# yncE Uncharacterized protein YncE, Escherichia coli [P76116]

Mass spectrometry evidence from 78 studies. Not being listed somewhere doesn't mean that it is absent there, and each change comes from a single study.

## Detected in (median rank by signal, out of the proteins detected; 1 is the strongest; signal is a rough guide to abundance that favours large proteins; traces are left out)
  cultured cells  no. 400 of 1700 (59 studies, middle half 230 to 620)
  cultured cells (Escherichia coli with Escherichia virus T7)  no. 510 of 2700 (1 study)
  bdelloplasts (Escherichia coli with Bdellovibrio bacteriovorus)  no. 380 of 670 (1 study)
  adhered cells  no. 520 of 1000 (1 study)
  biofilm  no. 880 of 2100 (2 studies, 190 to 1600)
  cultured cells (Escherichia coli with Escherichia phage hildybeyeler)  no. 1000 of 2400 (1 study)
  SNU-C5 cells (Homo sapiens with Escherichia coli)  no. 2800 of 9100 (1 study)

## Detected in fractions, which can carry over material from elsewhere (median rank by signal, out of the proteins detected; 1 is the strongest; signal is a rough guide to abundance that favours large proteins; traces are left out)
  cultured cells, protein aggregates  no. 79 of 2400 (1 study)
  culture medium (Escherichia phage lambda with Escherichia coli)  no. 82 of 1500 (1 study)
  cultured cells, soluble fraction  no. 120 of 2100 (1 study)
  cultured cells, membranes  no. 120 of 1300 (1 study)
  cultured cells, extracellular vesicles  no. 120 of 580 (1 study)
  cultured cells, OOPS interphase  no. 180 of 1100 (1 study)
  cultured cells, ribosomes  no. 180 of 660 (1 study)
  cultured cells, 20S particles  no. 300 of 1100 (1 study)
  cultured cells, soluble high molecular weight fraction  no. 460 of 1800 (1 study)

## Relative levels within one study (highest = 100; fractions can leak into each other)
  fractions of cultured cells: membrane vesicles, gradient fraction 2 100, membrane vesicles, gradient fraction 11 44, membrane vesicles, gradient fraction 3 42, membrane vesicles 38, down to membrane vesicles, gradient fraction 7 27

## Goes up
  L31 deletion vs wild type, in Escherichia coli K-12 MG1655 cells: 1.6-fold (n=3)
  nanopillar surface NW-850-5 vs smooth titanium control surface, in Escherichia coli K12 cells recovered from titanium discs after 24 h: 15-fold (n=3)
  fur deletion vs wild type, anaerobic growth, in uropathogenic Escherichia coli CFT073 cells grown in MOPS glucose minimal medium: 110-fold (n=3)
  fur ryhB double deletion vs wild type, anaerobic growth, in uropathogenic Escherichia coli CFT073 cells grown in MOPS glucose minimal medium: 7.4-fold (n=3)
  aerobic vs anaerobic growth, wild type, in uropathogenic Escherichia coli CFT073 cells grown in MOPS glucose minimal medium: 11-fold (n=3)
  fur deletion vs wild type, anaerobic growth, in Escherichia coli K-12 MG1655 cells grown in MOPS glucose minimal medium: 230-fold (n=3); this study has 4 more such comparisons
  early stationary phase vs exponential phase, in Escherichia coli K-12 DH5α cells grown in M9LB medium: 1.5-fold (n=3)
  RNase digestion vs no RNase, in OOPS interphase (protein-RNA adducts) from UV-cross-linked Escherichia coli cells: 2.1-fold (n=4)
  sdsR deletion vs wild type, in Escherichia coli K-12 MG1655 cells grown in Gutnick minimal medium and nitrogen-starved for 24 h: 1.4-fold (n=3)
  5x rnpA49 amplification vs rnpA49 parent, both at 40 C, in Escherichia coli K-12 MG1655 cultures: 1.5-fold (n=2)
  mnmA deletion vs wild type, in Escherichia coli BW25113 cells grown anaerobically in LB with nitrate: 12-fold (n=3)
  2,2'-dipyridyl (iron chelation) vs no chelator, in tusA deletion, in Escherichia coli BW25113 cells grown anaerobically in LB with nitrate: 3200-fold (n=3)
  K4M* strain vs K4e parental strain, during mevalonate production, in engineered formatotrophic Escherichia coli K4 strains carrying the mevalonate pathway plasmid: 3.9-fold (n=4)
  evolved K4Me1 vs K4e parental strain, during mevalonate production, in engineered formatotrophic Escherichia coli K4 strains carrying the mevalonate pathway plasmid: 2.9-fold (n=4)
  tolC ybjP double deletion vs wild type, exponential phase, in Escherichia coli BW25113 cells grown in Mueller Hinton broth, exponential phase: 1.9-fold (n=3)
  tolC ybjP double deletion vs wild type, stationary phase, in Escherichia coli BW25113 cells grown in Mueller Hinton broth, stationary phase: 3.3-fold (n=3)
  tsp deletion vs wild type, in Escherichia coli K-12 MG1655 cells in late stationary phase LB culture: 13-fold (n=3)
  EPEC-0 infection (2 h) vs uninfected, in human SNU-C5 colorectal cancer cells: 8.8-fold (n=2)
  EPEC-1 infection (2 h) vs uninfected, in human SNU-C5 colorectal cancer cells: 44-fold (n=2)
  EPEC-2 infection (2 h) vs uninfected, in human SNU-C5 colorectal cancer cells: 32-fold (n=2)
  EPEC-1 TirAA infection (2 h) vs uninfected, in human SNU-C5 colorectal cancer cells: 49-fold (n=2)

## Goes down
  editing-deficient IleRS vs wild-type IleRS, both with clpB deletion and valine added, in Escherichia coli K-12 cells: 1.9-fold (n=4)
  editing-deficient IleRS vs wild-type IleRS, both with clpB deletion and norvaline added, in Escherichia coli K-12 cells: 2-fold (n=4)
  valine added vs no addition, editing-deficient IleRS with clpB deletion, in Escherichia coli K-12 cells: 1.5-fold (n=4)
  valine added vs no addition, editing-deficient IleRS, in Escherichia coli K-12 cells: 1.8-fold (n=4)
  norvaline added vs no addition, editing-deficient IleRS, in Escherichia coli K-12 cells: 1.7-fold (n=4)
  miaA deletion vs wild type, in extraintestinal pathogenic Escherichia coli strain UTI89 grown in LB to mid-log phase: 2-fold (n=3)
  exponential phase vs lag phase, in Escherichia coli K-12 DH5α cells grown in M9LB medium: 2.2-fold (n=3)
  exponential phase vs lag phase, in OOPS interphase (protein-RNA adducts) from UV-cross-linked Escherichia coli K-12 DH5α cells grown in M9LB medium: 2.2-fold (n=3)
  hfq deletion vs wild type, in Escherichia coli K-12 MG1655 cells grown in Gutnick minimal medium and nitrogen-starved for 24 h: 1.3-fold (n=3)
  nitroxoline-resistant mutant M1 vs wild type, in Escherichia coli ATCC 25922 grown to early stationary phase in Mueller-Hinton broth: 2.5-fold (n=4)
  nitroxoline-resistant mutant M7 vs wild type, in Escherichia coli ATCC 25922 grown to early stationary phase in Mueller-Hinton broth: 2.9-fold (n=4)
  nitroxoline-resistant mutant M10 vs wild type, in Escherichia coli ATCC 25922 grown to early stationary phase in Mueller-Hinton broth: 5.3-fold (n=4)
  corramycin (0.125x MIC) vs DMSO, in Escherichia coli ATCC 25922 cells grown in LB to early stationary phase: 4.8-fold (n=4)

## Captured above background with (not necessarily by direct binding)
  RpoB-SPA pull-down vs untagged K12 mock pull-down, in anti-FLAG pull-downs from Escherichia coli K12 lysate with TEV elution: 2.9-fold (n=3, technical repeats)
  PL7 probe enrichment vs DMSO, in probe-labelled proteins enriched from live Escherichia coli K12 ΔpdxJ cells: 3-fold (n=3)
  PL8 probe enrichment vs DMSO, in probe-labelled proteins enriched from live Escherichia coli K12 ΔpdxJ cells: 2.2-fold (n=3)
  DXPS-ABP 1 adduct pull-down vs biotin control, in pull-downs from Escherichia coli MG1655 lysate with immobilized DXPS-ABP 1 adducts: 2.5-fold (n=3, technical repeats)

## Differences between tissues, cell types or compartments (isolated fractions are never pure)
  Tris/Triton X-100-soluble fraction vs Tris-soluble fraction, in Escherichia coli K-12 MG1655 cells grown in LB to early stationary phase: 1.6-fold higher (n=3)
  outer membrane vesicles vs parent whole bacteria, in Escherichia coli cultured cells: 5.5-fold lower (n=3)